**Protein content of Lgr5-low cells sorted from mouse small intestinal crypts [1-260 of 4697]**

Lgr5 marks the stem cells at the base of small intestinal crypts. In Lgr5 reporter mice, cells with low reporter signal are mostly early progenitors that have just left the stem cell state. These cells were sorted from mice of several ages and both sexes, and all groups were analysed together.

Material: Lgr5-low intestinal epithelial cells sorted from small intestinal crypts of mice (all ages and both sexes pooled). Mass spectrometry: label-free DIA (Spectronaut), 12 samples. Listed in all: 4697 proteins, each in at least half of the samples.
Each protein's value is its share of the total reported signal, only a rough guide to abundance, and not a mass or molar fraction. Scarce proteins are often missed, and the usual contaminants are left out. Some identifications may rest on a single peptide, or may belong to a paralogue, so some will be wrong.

H2ac25/Hist1h2af/H2ac12/… (Histone H2A type 3): 3.6%; H4c1 (Histone H4): 3.5%; H2bc7/H2bc14/H2bc3/… (Histone H2B type 1-F/J/L): 3%; Krt8 (Keratin, type II cytoskeletal 8): 1.6%; Actb (Actin, cytoplasmic 1): 1.4%; Agr2 (Anterior gradient protein 2 homolog): 1.2%; Atp5f1a (ATP synthase F(1) complex subunit alpha, mitochondrial): 0.85%; Krt19 (Keratin, type I cytoskeletal 19): 0.79%; Lgals2 (Galectin-2): 0.71%; Atp5f1b (ATP synthase F(1) complex catalytic subunit beta, mitochondrial): 0.67%; Hsp90ab1 (Heat shock protein HSP 90-beta): 0.64%; Calm1 (Calmodulin): 0.6%; Prdx1 (Peroxiredoxin-1): 0.57%; H1-5 (Histone H1.5): 0.57%; Hspa8 (Heat shock cognate 71 kDa protein): 0.57%; Oat (Ornithine aminotransferase, mitochondrial): 0.56%; Lyz1 (Lysozyme C-1): 0.54%; Mdh2 (Malate dehydrogenase, mitochondrial): 0.54%; H1-2 (Histone H1.2): 0.54%.
Hnrnpa2b1 (Heterogeneous nuclear ribonucleoproteins A2/B1): 0.52%; Ppia (Peptidyl-prolyl cis-trans isomerase A): 0.51%; Itln1 (Intelectin-1a): 0.49%; Slc25a5 (ADP/ATP translocase 2): 0.48%; H1-4 (Histone H1.4): 0.46%; Tuba1a (Tubulin alpha-1A chain): 0.44%; Gapdh (Glyceraldehyde-3-phosphate dehydrogenase): 0.43%; Eef1a1 (Elongation factor 1-alpha 1): 0.41%; P4hb (Protein disulfide-isomerase): 0.41%; Aldh1b1 (Aldehyde dehydrogenase X, mitochondrial): 0.4%; Hspe1 (10 kDa heat shock protein, mitochondrial): 0.38%; Ldha (L-lactate dehydrogenase A chain): 0.37%; Atp1a1 (Sodium/potassium-transporting ATPase subunit alpha-1): 0.36%; H3c1 (Histone H3.1): 0.36%; Calr (Calreticulin): 0.36%; Pdia3 (Protein disulfide-isomerase A3): 0.36%; Mdh1 (Malate dehydrogenase, cytoplasmic): 0.35%; Lgals4 (Galectin-4): 0.31%; Eef2 (Elongation factor 2): 0.3%.
Tkt (Transketolase): 0.3%; H1-3 (Histone H1.3): 0.28%; Hsp90b1 (Endoplasmin): 0.28%; Ywhaz (14-3-3 protein zeta/delta): 0.27%; Atp1b1 (Sodium/potassium-transporting ATPase subunit beta-1): 0.26%; Gsto1 (Glutathione S-transferase omega-1): 0.26%; Pfn1 (Profilin-1): 0.26%; Krt18 (Keratin, type I cytoskeletal 18): 0.26%; Rps25 (Small ribosomal subunit protein eS25): 0.25%; Aldob (Fructose-bisphosphate aldolase B): 0.25%; Slc25a3 (Solute carrier family 25 member 3): 0.24%; Defa20 (Alpha-defensin 20): 0.24%; H1-1 (Histone H1.1): 0.24%; Fabp1 (Fatty acid-binding protein, liver): 0.24%; Hspd1 (60 kDa heat shock protein, mitochondrial): 0.23%; Myl6 (Myosin light polypeptide 6): 0.23%; Arhgap10 (Rho GTPase-activating protein 10): 0.23%; Rplp2 (Large ribosomal subunit protein P2): 0.23%; Bbs4 (BBSome complex member BBS4): 0.23%.
Cfl1 (Cofilin-1): 0.22%; Rbp2 (Retinol-binding protein 2): 0.22%; Hspa5 (Endoplasmic reticulum chaperone BiP): 0.22%; Vil1 (Villin-1): 0.21%; Rpl27 (Large ribosomal subunit protein eL27): 0.21%; Cps1 (Carbamoyl-phosphate synthase [ammonia], mitochondrial): 0.21%; Hadh (Hydroxyacyl-coenzyme A dehydrogenase, mitochondrial): 0.21%; Rps14 (Small ribosomal subunit protein uS11): 0.2%; Rps3 (Small ribosomal subunit protein uS3): 0.2%; Actg1 (Actin, cytoplasmic 2): 0.2%; Anxa4 (Annexin A4): 0.2%; Rps16 (Small ribosomal subunit protein uS9): 0.2%; Hnrnpk (Heterogeneous nuclear ribonucleoprotein K): 0.19%; Eif4a1 (Eukaryotic initiation factor 4A-I): 0.19%; Cox4i1 (Cytochrome c oxidase subunit 4 isoform 1, mitochondrial): 0.19%; Txn (Thioredoxin): 0.19%; Ywhab (14-3-3 protein beta/alpha): 0.18%; Fabp6 (Gastrotropin): 0.18%; Rps27a (Ubiquitin-ribosomal protein eS31 fusion protein): 0.18%.
Tubb4b (Tubulin beta-4B chain): 0.18%; Hspa9 (Stress-70 protein, mitochondrial): 0.18%; Gstp1 (Glutathione S-transferase P 1): 0.18%; Cs (Citrate synthase, mitochondrial): 0.18%; Ran (GTP-binding nuclear protein Ran): 0.18%; Cox6c (Cytochrome c oxidase subunit 6C): 0.18%; Pkm (Pyruvate kinase PKM): 0.17%; Rpsa (Small ribosomal subunit protein uS2): 0.17%; Eno1 (Alpha-enolase): 0.17%; Fabp2 (Fatty acid-binding protein, intestinal): 0.17%; Aco2 (Aconitate hydratase, mitochondrial): 0.16%; Mttp (Microsomal triglyceride transfer protein large subunit): 0.16%; Ckmt1 (Creatine kinase U-type, mitochondrial): 0.16%; Psme1 (Proteasome activator complex subunit 1): 0.16%; Rpl8 (Large ribosomal subunit protein uL2): 0.16%; Pdia6 (Protein disulfide-isomerase A6): 0.16%; Plac8 (Placenta-specific gene 8 protein): 0.15%; Mtco2 (Cytochrome c oxidase subunit 2): 0.15%; Ncl (Nucleolin): 0.15%.
Prdx4 (Peroxiredoxin-4): 0.15%; Prdx6 (Peroxiredoxin-6): 0.15%; Rplp0 (Large ribosomal subunit protein uL10): 0.15%; Hnrnpu (Heterogeneous nuclear ribonucleoprotein U): 0.15%; Rps7 (Small ribosomal subunit protein eS7): 0.15%; Cox5b (Cytochrome c oxidase subunit 5B, mitochondrial): 0.15%; Sod1 (Superoxide dismutase [Cu-Zn]): 0.15%; Atp5f1c (ATP synthase F(1) complex subunit gamma, mitochondrial): 0.15%; Hnrnpa3 (Heterogeneous nuclear ribonucleoprotein A3): 0.15%; Ndufa4 (Cytochrome c oxidase subunit NDUFA4): 0.15%; Ppib (Peptidyl-prolyl cis-trans isomerase B): 0.14%; Atp5me (ATP synthase F(0) complex subunit e, mitochondrial): 0.14%; Rps4x (Small ribosomal subunit protein eS4): 0.14%; Rps18 (Small ribosomal subunit protein uS13): 0.14%; Nme2 (Nucleoside diphosphate kinase B): 0.14%; Dstn (Destrin): 0.14%; Hsp90aa1 (Heat shock protein HSP 90-alpha): 0.13%; Maoa (Amine oxidase [flavin-containing] A): 0.13%; Hnrnpc (Heterogeneous nuclear ribonucleoproteins C1/C2): 0.13%.
Cyc1 (Cytochrome c1, heme protein, mitochondrial): 0.13%; Rpl31 (Large ribosomal subunit protein eL31): 0.13%; Rps13 (Small ribosomal subunit protein uS15): 0.13%; Rpl4 (Large ribosomal subunit protein uL4): 0.13%; Atp5f1d (ATP synthase F(1) complex subunit delta, mitochondrial): 0.13%; Uqcrc2 (Cytochrome b-c1 complex subunit 2, mitochondrial): 0.13%; Ppa1 (Inorganic pyrophosphatase): 0.13%; Rpl6 (Large ribosomal subunit protein eL6): 0.13%; Rpl10a (Large ribosomal subunit protein uL1): 0.13%; Rps9 (Small ribosomal subunit protein uS4): 0.13%; Serpinb1a (Leukocyte elastase inhibitor A): 0.13%; Cox5a (Cytochrome c oxidase subunit 5A, mitochondrial): 0.13%; Rpl27a (Large ribosomal subunit protein uL15): 0.13%; Rpl22 (Large ribosomal subunit protein eL22): 0.13%; Cmpk1 (UMP-CMP kinase): 0.12%; Cndp2 (Cytosolic non-specific dipeptidase): 0.12%; Vdac2 (Non-selective voltage-gated ion channel VDAC2): 0.12%; Tubb5 (Tubulin beta-5 chain): 0.12%; Taldo1 (Transaldolase): 0.12%.
Nfu1 (NFU1 iron-sulfur cluster scaffold homolog, mitochondrial): 0.12%; Eftud2 (116 kDa U5 small nuclear ribonucleoprotein component): 0.12%; Etfb (Electron transfer flavoprotein subunit beta): 0.12%; Gsta1 (Glutathione S-transferase A1): 0.12%; Rpl7a (Large ribosomal subunit protein eL8): 0.12%; Rps26 (Small ribosomal subunit protein eS26): 0.12%; Rpl14 (Large ribosomal subunit protein eL14): 0.12%; Lrrc59 (Leucine-rich repeat-containing protein 59): 0.12%; Eppk1 (Epiplakin): 0.12%; Tpm3 (Tropomyosin alpha-3 chain): 0.12%; Pabpc1 (Polyadenylate-binding protein 1): 0.12%; Phb2 (Prohibitin-2): 0.12%; Cltc (Clathrin heavy chain 1): 0.12%; Atp5pd (ATP synthase peripheral stalk subunit d, mitochondrial): 0.11%; Rpl3 (Large ribosomal subunit protein uL3): 0.11%; Atp5po (ATP synthase peripheral stalk subunit OSCP, mitochondrial): 0.11%; Aldoa (Fructose-bisphosphate aldolase A): 0.11%; Hnrnpab (Heterogeneous nuclear ribonucleoprotein A/B): 0.11%; Rpl13a (Large ribosomal subunit protein uL13): 0.11%.
Hadhb (Trifunctional enzyme subunit beta, mitochondrial): 0.11%; Map3k19 (Mitogen-activated protein kinase kinase kinase 19): 0.11%; Crip1 (Cysteine-rich protein 1): 0.11%; Hnrnpa1 (Heterogeneous nuclear ribonucleoprotein A1): 0.11%; Eif5a (Eukaryotic translation initiation factor 5A-1): 0.11%; Rpl12 (Large ribosomal subunit protein uL11): 0.11%; Hnrnph1 (Heterogeneous nuclear ribonucleoprotein H): 0.11%; Prdx2 (Peroxiredoxin-2): 0.11%; Ckb (Creatine kinase B-type): 0.11%; Rps8 (Small ribosomal subunit protein eS8): 0.11%; Pgk1 (Phosphoglycerate kinase 1): 0.11%; Rpl11 (Large ribosomal subunit protein uL5): 0.11%; Cycs (Cytochrome c, somatic): 0.1%; Adh1 (Alcohol dehydrogenase 1): 0.1%; Rps6 (Small ribosomal subunit protein eS6): 0.1%; Ddost (Dolichyl-diphosphooligosaccharide--protein glycosyltransferase 48 kDa subunit): 0.1%; Gmds (GDP-mannose 4,6 dehydratase): 0.1%; Ahcy (Adenosylhomocysteinase): 0.1%; Rps2 (Small ribosomal subunit protein uS5): 0.1%.
Rps19 (Small ribosomal subunit protein eS19): 0.1%; Ces2c (Acylcarnitine hydrolase): 0.1%; Sfpq (Splicing factor, proline- and glutamine-rich): 0.1%; Anxa2 (Annexin A2): 0.1%; Eef1g (Elongation factor 1-gamma): 0.1%; Krt7 (Keratin, type II cytoskeletal 7): 0.1%; Phb1 (Prohibitin 1): 0.1%; Eef1d (Elongation factor 1-delta): 0.099%; Rpl17 (Large ribosomal subunit protein uL22): 0.097%; Rps11 (Small ribosomal subunit protein uS17): 0.097%; Aldh2 (Aldehyde dehydrogenase, mitochondrial): 0.097%; Tufm (Elongation factor Tu, mitochondrial): 0.097%; Rack1 (Small ribosomal subunit protein RACK1): 0.097%; Defa22/Defa21 (Alpha-defensin 22): 0.096%; Actn4 (Alpha-actinin-4): 0.096%; Pa2g4 (Proliferation-associated protein 2G4): 0.095%; Uqcrfs1 (Cytochrome b-c1 complex subunit Rieske, mitochondrial): 0.095%; Zg16 (Zymogen granule membrane protein 16): 0.094%; Pcbp1 (Poly(rC)-binding protein 1): 0.094%.
Ak2 (Adenylate kinase 2, mitochondrial): 0.094%; Ddx17 (Probable ATP-dependent RNA helicase DDX17): 0.093%; Sdhb (Succinate dehydrogenase [ubiquinone] iron-sulfur subunit, mitochondrial): 0.092%; Nek10 (Serine/threonine-protein kinase Nek10): 0.091%; Vcp (Transitional endoplasmic reticulum ATPase): 0.091%; Ywhae (14-3-3 protein epsilon): 0.091%; Cct8 (T-complex protein 1 subunit theta): 0.091%; Ogdh (2-oxoglutarate dehydrogenase complex component E1): 0.091%; Sdha (Succinate dehydrogenase [ubiquinone] flavoprotein subunit, mitochondrial): 0.091%; Krt20 (Keratin, type I cytoskeletal 20): 0.09%; Tpi1 (Triosephosphate isomerase): 0.089%; Akr1a1 (Aldo-keto reductase family 1 member A1): 0.088%; Arg2 (Arginase-2, mitochondrial): 0.088%; Psap (Prosaposin): 0.088%; Rpl7 (Large ribosomal subunit protein uL30): 0.087%; Yeats2 (YEATS domain-containing protein 2): 0.087%; Rpl18 (Large ribosomal subunit protein eL18): 0.086%; Rps3a (Small ribosomal subunit protein eS1): 0.086%; Canx (Calnexin): 0.086%.
Gdi2 (Rab GDP dissociation inhibitor beta): 0.085%; Hint1 (Adenosine 5'-monophosphoramidase HINT1): 0.084%; Rpl9 (Large ribosomal subunit protein uL6): 0.084%; Hnrnpm (Heterogeneous nuclear ribonucleoprotein M): 0.084%; Pebp1 (Phosphatidylethanolamine-binding protein 1): 0.084%; Uqcrc1 (Cytochrome b-c1 complex subunit 1, mitochondrial): 0.084%; Srsf3 (Serine/arginine-rich splicing factor 3): 0.084%; Pgd (6-phosphogluconate dehydrogenase, decarboxylating): 0.082%; Rab1a (Ras-related protein Rab-1A): 0.082%; Rpl38 (Large ribosomal subunit protein eL38): 0.082%; Etfa (Electron transfer flavoprotein subunit alpha, mitochondrial): 0.081%; Parp14 (Protein mono-ADP-ribosyltransferase PARP14): 0.081%; Tspan8 (Tetraspanin-8): 0.081%; Atp5mg (ATP synthase F(0) complex subunit g, mitochondrial): 0.081%; Rab6a (Ras-related protein Rab-6A): 0.08%; Rpl35 (Large ribosomal subunit protein uL29): 0.08%; Aldh9a1 (4-trimethylaminobutyraldehyde dehydrogenase): 0.079%; Cyb5a (Cytochrome b5): 0.079%; Acat1 (Acetyl-CoA acetyltransferase, mitochondrial): 0.079%.
Mtarc2 (Mitochondrial amidoxime reducing component 2): 0.079%; Rpl23a (Large ribosomal subunit protein uL23): 0.078%; Psma7 (Proteasome subunit alpha type-7): 0.078%; Srsf1 (Serine/arginine-rich splicing factor 1): 0.078%; Myo1a (Unconventional myosin-Ia): 0.078%; Pls1 (Plastin-1): 0.078%; Rps10 (Small ribosomal subunit protein eS10): 0.078%; Eef1b (Elongation factor 1-beta): 0.077%; Lasp1 (LIM and SH3 domain protein 1): 0.077%; Tmpo (Lamina-associated polypeptide 2, isoforms alpha/zeta): 0.077%; Ddx39b (Spliceosome RNA helicase Ddx39b): 0.077%; Rps15a (Small ribosomal subunit protein uS8): 0.077%; Glud1 (Glutamate dehydrogenase 1, mitochondrial): 0.077%; Uqcrb (Cytochrome b-c1 complex subunit 7): 0.075%; Ptbp1 (Polypyrimidine tract-binding protein 1): 0.075%; Rpn1 (Dolichyl-diphosphooligosaccharide--protein glycosyltransferase subunit 1): 0.075%; Pdia4 (Protein disulfide-isomerase A4): 0.075%; Lmnb1 (Lamin-B1): 0.074%; Acaa2 (3-ketoacyl-CoA thiolase, mitochondrial): 0.074%.
Txndc5 (Thioredoxin domain-containing protein 5): 0.074%; Acta2/Actg2 (Actin, aortic smooth muscle): 0.074%; Srsf2 (Serine/arginine-rich splicing factor 2): 0.074%; Wdr1 (WD repeat-containing protein 1): 0.074%; Tkfc (Triokinase/FMN cyclase): 0.073%; Npm1 (Nucleophosmin): 0.073%; Idh3a (Isocitrate dehydrogenase [NAD] subunit alpha, mitochondrial): 0.073%; Arpc4 (Actin-related protein 2/3 complex subunit 4): 0.072%; Anpep (Aminopeptidase N): 0.072%; Cdh17 (Cadherin-17): 0.071%; Pklr (Pyruvate kinase PKLR): 0.07%; Myl12b (Myosin regulatory light chain 12B): 0.07%; Atp5mf (ATP synthase F(0) complex subunit f, mitochondrial): 0.07%.

Histones, keratins 8, 18 and 19, actin and metabolic enzymes dominate the list, as expected for dividing epithelial cells. Lysozyme, intelectin-1 and Agr2 point to some secretory-lineage cells among the sorted population.